# ADH1 (Alcohol dehydrogenase 1), Saccharomyces cerevisiae

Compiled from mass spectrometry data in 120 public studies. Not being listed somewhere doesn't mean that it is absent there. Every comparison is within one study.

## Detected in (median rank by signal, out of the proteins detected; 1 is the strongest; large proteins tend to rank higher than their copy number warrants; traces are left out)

• cultured cells  no. 9 of 2500 (98 studies, middle half 5 to 20)
• colonies  no. 10 of 2500 (1 study)
• meiotic cells  no. 11 of 2600 (1 study)
• yeast bread (Triticum aestivum with Saccharomyces cerevisiae)  no. 61 of 1400 (1 study)

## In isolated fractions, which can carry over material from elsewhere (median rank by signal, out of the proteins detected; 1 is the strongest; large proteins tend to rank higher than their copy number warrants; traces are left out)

• cultured cells, cytosol  no. 7 of 2600 (1 study)
• cultured cells, soluble fraction  no. 7 of 2200 (4 studies, 5 to 10)
• cultured cells, insoluble fraction  no. 10 of 3000 (2 studies, 7 to 12)
• cultured cells, 6,000 g pellet  no. 18 of 4000 (1 study)
• cultured cells, 3,000 g pellet  no. 18 of 3900 (1 study)
• cultured cells, chromatin  no. 20 of 4300 (2 studies, 19 to 20)
• cultured cells, 1,000 g pellet  no. 24 of 3900 (1 study)
• cultured cells, 12,000 g pellet  no. 24 of 3600 (1 study)
• cultured cells, monosome fraction F1  no. 14 of 1000 (1 study)
• cultured cells, polysome fraction F2 (disomes)  no. 18 of 920 (1 study)
• cultured cells, polysome fraction F3  no. 27 of 840 (1 study)
• cultured cells, heavy polysome fraction F5  no. 33 of 680 (1 study)
• cultured cells, polysome fraction F4  no. 37 of 810 (1 study)
• cultured cells, vacuoles  no. 52 of 1600 (4 studies, 27 to 72)
• cultured cells, nucleus  no. 78 of 3400 (2 studies, 20 to 140)
• cultured cells, 24,000 g pellet  no. 83 of 3400 (1 study)
• cultured cells, mitochondria  no. 80 of 2800 (5 studies, 49 to 290)
• cultured cells, pellet fraction (high molecular weight complexes)  no. 45 of 830 (1 study)
• cultured cells, 78,000 g pellet  no. 150 of 2800 (1 study)
• cultured cells, ribosomes  no. 210 of 1900 (1 study)
• cultured cells, vacuolar membrane  no. 340 of 2600 (1 study)

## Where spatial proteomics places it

• cytosol  yeast cells

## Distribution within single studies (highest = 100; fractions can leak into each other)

• fractions of cultured cells: whole 100, carbonate-washed membranes 13, crude membranes 9, ER membranes, Rtn1 immunoisolation 3
• fractions of cultured cells: cytosol 100, 3,000 g pellet 32, 1,000 g pellet 28, 6,000 g pellet 24, down to 78,000 g pellet 7

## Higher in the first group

• nitrogen limitation (C/N 50) vs carbon limitation [Saccharomyces cerevisiae chemostat cultures at dilution rate 0.2 per hour]: 2.2x (n=2)
• nitrogen limitation (C/N 115) vs carbon limitation [Saccharomyces cerevisiae chemostat cultures at dilution rate 0.2 per hour]: 2.1x (n=2)
• two-compartment scale-down system with glucose gradients vs single well-mixed chemostat [glucose-limited chemostat cultures of Saccharomyces cerevisiae CEN.PK113-7D]: 1.5x (n=18)
• 42 °C for 60 min vs 25 °C, Hsf1-depleted Msn2/4-deleted cells [Saccharomyces cerevisiae cells]: 1.9x (n=3)
• 37 °C for 60 min vs 25 °C, Hsf1-depleted Msn2/4-deleted cells [Saccharomyces cerevisiae cells]: 2.2x (n=3)
• Hsf1 depletion with Msn2/Msn4 deletion vs wild type, at 37 °C for 60 min [Saccharomyces cerevisiae cells]: 1.7x (n=3)
• 3D printed PLA matrix in static culture vs static culture without matrix [Saccharomyces cerevisiae yeast cells grown in YPD medium]: 2.1x (n=3)
• desiccated and rehydrated soluble fraction vs total lysate [clarified lysate of Saccharomyces cerevisiae BY4742 cells from log-phase culture]: 1.6x (n=3)
• oleate vs glucose as carbon source [whole cells of Saccharomyces cerevisiae strain BY4741]: 1.6x (n=4)
• 37 °C vs 23 °C in wild type [mitochondria isolated from Saccharomyces cerevisiae YPH499 cells]: 1.8x (n=4)

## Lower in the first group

• ethanol vs glucose as carbon source, wild type [Saccharomyces cerevisiae cells]: 1.6x (n=4)

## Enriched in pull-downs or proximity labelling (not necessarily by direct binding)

• Pwp2-GFP pull-down vs GFP alone, both with b2-DHFR clogger induced [GFP-Trap pull-downs from baker's yeast cells]: 3.6x (n=4)

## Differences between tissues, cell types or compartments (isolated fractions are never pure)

• pellet vs supernatant fraction, unstressed [high-speed sedimentation fractions of cross-linked lysate of Saccharomyces cerevisiae cells expressing Myc-tagged Tpk3]: 4.2x lower (n=3)
• Elo3-isolated ER membranes vs whole cell lysate [Saccharomyces cerevisiae cells expressing Elo3 bait grown in SCD complete medium]: 6.1x lower (n=3)
• Rtn1-isolated ER membranes vs whole cell lysate [Saccharomyces cerevisiae cells expressing Rtn1 bait grown in SCD complete medium]: 6.4x lower (n=3)

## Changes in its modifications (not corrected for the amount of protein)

• S290 phosphorylation (P00330): 8 days of starvation vs exponential growth, both untreated [Saccharomyces cerevisiae cells grown in SD medium]: 2.6x lower (n=3)
• S316 phosphorylation (P00330): 8 days of starvation vs exponential growth, both untreated [Saccharomyces cerevisiae cells grown in SD medium]: 2.4x lower (n=3)
• S316 phosphorylation (P00330): starvation vs exponential growth [Saccharomyces cerevisiae BY4741 cells]: 3.5x lower (n=2)
• T265 phosphorylation (P00330): rapamycin for 1 h vs untreated, in npr1 deletion cells [Saccharomyces cerevisiae cells grown in synthetic dextrose complete medium]: 2.1x higher (n=3)